gamma-Glutamyltyrosine

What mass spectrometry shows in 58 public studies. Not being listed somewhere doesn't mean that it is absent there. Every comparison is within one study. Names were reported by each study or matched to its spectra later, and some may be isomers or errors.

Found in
* blood plasma (Homo sapiens)  11 studies
* blood serum (Homo sapiens)  8 studies
* blood serum (Mus musculus)  7 studies
* urine (Homo sapiens)  4 studies
* blood plasma (Mus musculus)  4 studies
* cecal contents (Mus musculus)  3 studies
* feces (Homo sapiens)  2 studies
* lung (Mus musculus)  2 studies
* feces (Mus musculus)  2 studies
* cultured cells (Synechococcus elongatus)  2 studies
* edible part (Allium cepa)  1 study
* MDCK cells (Canis lupus familiaris)  1 study
* edible part (Cicer arietinum)  1 study
* fruit (Eriobotrya japonica)  1 study
* edible part (Glycine max)  1 study
* latex (Hevea brasiliensis)  1 study
* scalp (Homo sapiens)  1 study
* blood serum (Homo sapiens with Plasmodium falciparum)  1 study
* liver (Homo sapiens)  1 study
* saliva (Homo sapiens)  1 study
* cerebrospinal fluid (Homo sapiens)  1 study
* IMR-90 cells (Homo sapiens)  1 study
* hindbrain (Mus musculus)  1 study
* cecal contents (Mus musculus with Clostridioides difficile)  1 study
* blood (Mus musculus)  1 study
* blood plasma (Mus musculus with Plasmodium chabaudi)  1 study
* hippocampus (Mus musculus)  1 study
* hypothalamus (Mus musculus)  1 study
* medulla (Mus musculus)  1 study
* midbrain (Mus musculus)  1 study
* olfactory bulb (Mus musculus)  1 study
* pons (Mus musculus)  1 study
* thalamus (Mus musculus)  1 study
* basal ganglia (Mus musculus)  1 study
* cecum (Mus musculus with Escherichia coli)  1 study
* cecum (Mus musculus)  1 study
* cecal contents (Mus musculus with Eggerthella lenta)  1 study
* large intestine contents (Mus musculus)  1 study
* large intestine contents (Mus musculus with Eggerthella lenta)  1 study
* small intestine contents (Mus musculus)  1 study
* small intestine contents (Mus musculus with Eggerthella lenta)  1 study
* colon contents (Mus musculus)  1 study
* colon mucosa (Mus musculus)  1 study
* stomach contents (Mus musculus)  1 study
* proximal small intestine contents (Mus musculus)  1 study
* mid small intestine contents (Mus musculus)  1 study
* distal small intestine contents (Mus musculus)  1 study
* bronchoalveolar lavage fluid (Mus musculus)  1 study
* rumen fluid (Ovis aries)  1 study
* cultured cells (Porphyromonas gingivalis)  1 study
* heart (Rattus norvegicus)  1 study
* kidney (Rattus norvegicus)  1 study
* lung (Rattus norvegicus)  1 study
* liver (Rattus norvegicus)  1 study
* brown adipose tissue (Rattus norvegicus)  1 study
* white adipose tissue (Rattus norvegicus)  1 study
* blood plasma (Rattus norvegicus)  1 study
* feces (microbial community with Homo sapiens)  1 study

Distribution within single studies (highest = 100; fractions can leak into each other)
* Mus musculus: cerebellum 100, thalamus 90, midbrain 86, hypothalamus 67, down to basal ganglia 4

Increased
* obesity without neuropathy vs lean controls [blood plasma of obese adults vs blood plasma of lean adults without neuropathy]: 1.6-fold (n=43)
* obese with neuropathy vs lean controls [blood plasma of obese adults vs blood plasma of lean adults without neuropathy]: 1.5-fold (n=43)
* 30 h after C. difficile challenge vs before challenge [cecal content of cefoperazone-treated adult C57BL/6 mice]: 3-fold (n=7)
* amoxicillin vs vehicle [luminal contents of the cecum of C57BL/6 mice]: 2.5-fold (n=6)
* amoxicillin vs vehicle [luminal contents of the colon of C57BL/6 mice]: 2.4-fold (n=5)

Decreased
* low-dose glucagon infusion 71 h vs before infusion [blood plasma of healthy adults with overweight or obesity]: 1.5-fold (n=11)
* high-dose glucagon infusion 4 h vs before infusion [blood plasma of healthy adults with overweight or obesity]: 1.6-fold (n=10)
* high-dose glucagon infusion 71 h vs before infusion [blood plasma of healthy adults with overweight or obesity]: 2.2-fold (n=10)
* high-dose glucagon vs placebo, both at 71 h of infusion [blood plasma of healthy adults with overweight or obesity]: 2.1-fold (n=10)
* ozone vs air exposure, both on normal drinking water [serum of adult male C57BL/6J mice]: 1.6-fold (n=8)
* antibiotic cocktail vs normal drinking water, both exposed to air [serum of adult male C57BL/6J mice]: 1.6-fold (n=7)
* mild COVID-19 vs SARS-CoV-2 negative [serum of patients tested for SARS-CoV-2]: 2.7-fold (n=17)
* high-cellulose purified diet vs low-fiber purified diet, both with anti-PD-1 [feces of female C57BL/6J mice bearing subcutaneous tumors]: 2-fold (n=6)
* high-cellulose purified diet with 8% inulin vs low-fiber purified diet, both with anti-PD-1 [feces of female C57BL/6J mice bearing subcutaneous tumors]: 2-fold (n=6)
* Exoc5 knockdown vs control [canine MDCK kidney cells]: 2.6-fold (n=6)

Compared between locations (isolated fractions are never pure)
* cerebellum vs cerebral cortex, both 16 weeks old [Mus musculus]: 4.6-fold lower (n=16)